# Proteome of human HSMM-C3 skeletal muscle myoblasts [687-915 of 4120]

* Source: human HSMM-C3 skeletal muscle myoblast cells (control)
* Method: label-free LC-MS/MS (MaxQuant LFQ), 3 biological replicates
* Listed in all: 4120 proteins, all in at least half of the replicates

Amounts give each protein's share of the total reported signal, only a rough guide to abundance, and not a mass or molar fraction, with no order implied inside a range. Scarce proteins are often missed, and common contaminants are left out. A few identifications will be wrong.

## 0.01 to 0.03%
Gene	Protein
AHCY	Adenosylhomocysteinase
AK3	GTP:AMP phosphotransferase AK3, mitochondrial
ANP32A	Acidic leucine-rich nuclear phosphoprotein 32 family member A
ANTXR2	Anthrax toxin receptor 2
AP2M1	AP-2 complex subunit mu
APEX1	DNA repair nuclease/redox regulator APEX1
API5	Apoptosis inhibitor 5
ARCN1	Coatomer subunit delta
ARHGEF2	Rho guanine nucleotide exchange factor 2
ARPC1B	Actin-related protein 2/3 complex subunit 1B
ARPC4	Actin-related protein 2/3 complex subunit 4
ATAD3A	ATPase family AAA domain-containing protein 3A
ATP1B3	Sodium/potassium-transporting ATPase subunit beta-3
ATP5PF	ATP synthase peripheral stalk subunit F6, mitochondrial
BANF1	Barrier-to-autointegration factor
BUB3	Mitotic checkpoint protein BUB3
BZW1	eIF5-mimic protein 2
CACYBP	Calcyclin-binding protein
CAD	Multifunctional protein CAD
CAT	Catalase
CD99	CD99 antigen
CDC5L	Cell division cycle 5-like protein
CELF2	CUGBP Elav-like family member 2
CKAP5	Cytoskeleton-associated protein 5
CKB	Creatine kinase B-type
CLIP2	CAP-Gly domain-containing linker protein 2
CNBP	CCHC-type zinc finger nucleic acid binding protein
CNN3	Calponin-3
CNP	2',3'-cyclic-nucleotide 3'-phosphodiesterase
COX5B	Cytochrome c oxidase subunit 5B, mitochondrial
COX6B1	Cytochrome c oxidase subunit 6B1
CPT1A	Carnitine O-palmitoyltransferase 1, liver isoform
CRTAP	Cartilage-associated protein
CRYZ	Quinone oxidoreductase
CSRP1	Cysteine and glycine-rich protein 1
CTSA	Lysosomal protective protein
CTSL	Procathepsin L
CTSZ	Cathepsin Z
CTTN	Src substrate cortactin
CYFIP1	Cytoplasmic FMR1-interacting protein 1
DAD1	Dolichyl-diphosphooligosaccharide--protein glycosyltransferase subunit DAD1
DCTN1	Dynactin subunit 1
DDX23	Probable ATP-dependent RNA helicase DDX23
DDX39A	ATP-dependent RNA helicase DDX39A
DDX46	Probable ATP-dependent RNA helicase DDX46
DLAT	Dihydrolipoyllysine-residue acetyltransferase component of pyruvate dehydrogenase complex, mitochondrial
DNAJB11	DnaJ homolog subfamily B member 11
DNMT1	DNA (cytosine-5)-methyltransferase 1
DPM1	Dolichol-phosphate mannosyltransferase subunit 1
DTYMK	Thymidylate kinase
DUT	Deoxyuridine 5'-triphosphate nucleotidohydrolase, mitochondrial
ECI2	Enoyl-CoA delta isomerase 2
EIF2S1	Eukaryotic translation initiation factor 2 subunit 1
EIF3I	Eukaryotic translation initiation factor 3 subunit I
EIF3L	Eukaryotic translation initiation factor 3 subunit L
EIF4G2	Eukaryotic translation initiation factor 4 gamma 2
ELOB	Elongin-B
EPB41L2	Band 4.1-like protein 2
ERAP2	Endoplasmic reticulum aminopeptidase 2
ERP44	Endoplasmic reticulum resident protein 44
ETHE1	Persulfide dioxygenase ETHE1, mitochondrial
FEN1	Flap endonuclease 1
FKBP2	Peptidyl-prolyl cis-trans isomerase FKBP2
FKBP3	Peptidyl-prolyl cis-trans isomerase FKBP3
FKBP8	Peptidyl-prolyl cis-trans isomerase FKBP8
FLOT1	Flotillin-1
FLOT2	Flotillin-2
FXR1	RNA-binding protein FXR1
GBA1	Lysosomal acid glucosylceramidase
GCN1	Stalled ribosome sensor GCN1
GFM1	Elongation factor G, mitochondrial
GLO1	Lactoylglutathione lyase
GNA11	Guanine nucleotide-binding protein subunit alpha-11
GNAS	Guanine nucleotide-binding protein G(s) subunit alpha isoforms short
GNS	N-acetylglucosamine-6-sulfatase
GOLIM4	Golgi integral membrane protein 4
GPI	Glucose-6-phosphate isomerase
GRPEL1	GrpE protein homolog 1, mitochondrial
GRSF1	G-rich sequence factor 1
GSTK1	Glutathione S-transferase kappa 1
GTPBP4	GTP-binding protein 4
H1-4	Histone H1.4
HEXB	Beta-hexosaminidase subunit beta
HLA-B	HLA class I histocompatibility antigen, B alpha chain
HLA-C	HLA class I histocompatibility antigen, C alpha chain
HM13	Signal peptide peptidase
HNRNPH2	Heterogeneous nuclear ribonucleoprotein H2
HPCAL1/HPCA	Hippocalcin-like protein 1
HSD17B12	Very-long-chain 3-oxoacyl-CoA reductase
HSDL2	Hydroxysteroid dehydrogenase-like protein 2
HUWE1	E3 ubiquitin-protein ligase HUWE1
IFI16	Gamma-interferon-inducible protein 16
ILK	Scaffold protein ILK
ILVBL	2-hydroxyacyl-CoA lyase 2
ITGA7	Integrin alpha-7
ITGAV	Integrin alpha-V
KARS1	Lysine--tRNA ligase
LBR	Delta(14)-sterol reductase LBR
MAGOH	Protein mago nashi homolog
MAPRE1	Microtubule-associated protein RP/EB family member 1
MBNL1	Muscleblind-like protein 1
MGST1	Microsomal glutathione S-transferase 1
MLEC	Malectin
MSH2	DNA mismatch repair protein Msh2
MTREX	Exosome RNA helicase MTR4
NACA	Nascent polypeptide-associated complex subunit alpha
NAP1L4	Nucleosome assembly protein 1-like 4
NAPA	Alpha-soluble NSF attachment protein
NARS1	Asparagine--tRNA ligase, cytoplasmic
NAT10	RNA cytidine acetyltransferase
NCBP1	Nuclear cap-binding protein subunit 1
NCLN	BOS complex subunit NCLN
NDUFS1	NADH-ubiquinone oxidoreductase 75 kDa subunit, mitochondrial
NDUFS3	NADH dehydrogenase [ubiquinone] iron-sulfur protein 3, mitochondrial
NOP2	28S rRNA (cytosine(4447)-C(5))-methyltransferase
NOP58	Nucleolar protein 58
NSF	Vesicle-fusing ATPase
NUCB1	Nucleobindin-1
NUCB2	Nucleobindin-2
NUDT21	Cleavage and polyadenylation specificity factor subunit 5
NUP107	Nuclear pore complex protein Nup107
NUP133	Nuclear pore complex protein Nup133
NUP153	Nuclear pore complex protein Nup153
NUP160	Nuclear pore complex protein Nup160
OXCT1	Succinyl-CoA:3-ketoacid coenzyme A transferase 1, mitochondrial
P4HA2	Prolyl 4-hydroxylase subunit alpha-2
PC	Pyruvate carboxylase, mitochondrial
PCBP2	Poly(rC)-binding protein 2
PDCD6	Programmed cell death protein 6
PDCD6IP	Programmed cell death 6-interacting protein
PDGFRB	Platelet-derived growth factor receptor beta
PHF5A	PHD finger-like domain-containing protein 5A
PMPCA	Mitochondrial-processing peptidase subunit alpha
PNN	Pinin
PNPT1	Polyribonucleotide nucleotidyltransferase 1, mitochondrial
POFUT1	GDP-fucose protein O-fucosyltransferase 1
POLR2B	DNA-directed RNA polymerase II subunit RPB2
PPIF	Peptidyl-prolyl cis-trans isomerase F, mitochondrial
PPP2CB	Serine/threonine-protein phosphatase 2A catalytic subunit beta isoform
PRKCA	Protein kinase C alpha type
PRPF4	U4/U6 small nuclear ribonucleoprotein Prp4
PRPF40A	Pre-mRNA-processing factor 40 homolog A
PSAT1	Phosphoserine aminotransferase
PSMA4	Proteasome subunit alpha type-4
PSMA5	Proteasome subunit alpha type-5
PSMB1	Proteasome subunit beta type-1
PSMB5	Proteasome subunit beta type-5
PSMD12	26S proteasome non-ATPase regulatory subunit 12
PSMD6	26S proteasome non-ATPase regulatory subunit 6
PSMD7	26S proteasome non-ATPase regulatory subunit 7
PSME2	Proteasome activator complex subunit 2
PTCD1	Pentatricopeptide repeat-containing protein 1, mitochondrial
PUF60	Poly(U)-binding-splicing factor PUF60
PYCR2	Pyrroline-5-carboxylate reductase 2
PYGL	Glycogen phosphorylase, liver form
QARS1	Glutamine--tRNA ligase
RAB13	Ras-related protein Rab-13
RAB18	Ras-related protein Rab-18
RAB34	Ras-related protein Rab-34
RALA	Ras-related protein Ral-A
RANGAP1	Ran GTPase-activating protein 1
RARS1	Arginine--tRNA ligase, cytoplasmic
RBM39	RNA-binding protein 39
RCN2	Reticulocalbin-2
RDX	Radixin
REEP5	Receptor expression-enhancing protein 5
RHOA	Transforming protein RhoA
RPL22	Large ribosomal subunit protein eL22
RPL34	Large ribosomal subunit protein eL34
RPS25	Small ribosomal subunit protein eS25
RPS27	Small ribosomal subunit protein eS27
RPS28	Small ribosomal subunit protein eS28
RPS29	Small ribosomal subunit protein uS14
SACM1L	Phosphatidylinositol-3-phosphatase SAC1
SAP18	Histone deacetylase complex subunit SAP18
SAR1A	Small COPII coat GTPase SAR1A
SARS1	Serine--tRNA ligase, cytoplasmic
SART3	Spliceosome associated factor 3, U4/U6 recycling protein
SCCPDH	Saccharopine dehydrogenase-like oxidoreductase
SDHB	Succinate dehydrogenase [ubiquinone] iron-sulfur subunit, mitochondrial
SEC11A	Signal peptidase complex catalytic subunit SEC11A
SEPTIN11	Septin-11
SF1	Splicing factor 1
SF3B6	Splicing factor 3B subunit 6
SLC25A1	Tricarboxylate transport protein, mitochondrial
SLC25A13	Electrogenic aspartate/glutamate antiporter SLC25A13, mitochondrial
SMARCC2	SWI/SNF complex subunit SMARCC2
SNRPA1	U2 small nuclear ribonucleoprotein A'
SNRPD3	Small nuclear ribonucleoprotein Sm D3
SNRPG/SNRPGP15	Small nuclear ribonucleoprotein G
SON	Protein SON
SRPRA	Signal recognition particle receptor subunit alpha
SRSF2	Serine/arginine-rich splicing factor 2
SRSF6	Serine/arginine-rich splicing factor 6
SSR1	Translocon-associated protein subunit alpha
STAG2	Cohesin subunit SA-2
STAT1	Signal transducer and activator of transcription 1-alpha/beta
STRAP	Serine-threonine kinase receptor-associated protein
STT3B	Dolichyl-diphosphooligosaccharide--protein glycosyltransferase subunit STT3B
SUCLA2	Succinate--CoA ligase [ADP-forming] subunit beta, mitochondrial
SUCLG1	Succinate--CoA ligase [ADP/GDP-forming] subunit alpha, mitochondrial
SUCLG2	Succinate--CoA ligase [GDP-forming] subunit beta, mitochondrial
SUN1	SUN domain-containing protein 1
TARDBP	TAR DNA-binding protein 43
TARS1	Threonine--tRNA ligase 1, cytoplasmic
TCERG1	Transcription elongation regulator 1
TCOF1	Treacle protein
TIMM44	Mitochondrial import inner membrane translocase subunit TIM44
TM9SF2	Transmembrane 9 superfamily member 2
TMED2	Transmembrane emp24 domain-containing protein 2
TMEM214	Transmembrane protein 214
TOP1	DNA topoisomerase 1
TOP2B	DNA topoisomerase 2-beta
TPM2	Tropomyosin beta chain
TSFM	Elongation factor Ts, mitochondrial
TUBA1A	Tubulin alpha-1A chain
TUBB3	Tubulin beta-3 chain
U2SURP	U2 snRNP-associated SURP motif-containing protein
UGDH	UDP-glucose 6-dehydrogenase
UPF1	Regulator of nonsense transcripts 1
USP7	Ubiquitin carboxyl-terminal hydrolase 7
UTRN	Utrophin
VARS1	Valine--tRNA ligase
VAT1	Synaptic vesicle membrane protein VAT-1 homolog
VPS35	Vacuolar protein sorting-associated protein 35
WARS1	Tryptophan--tRNA ligase, cytoplasmic
XRN2	5'-3' exoribonuclease 2
YWHAB	14-3-3 protein beta/alpha
YWHAH	14-3-3 protein eta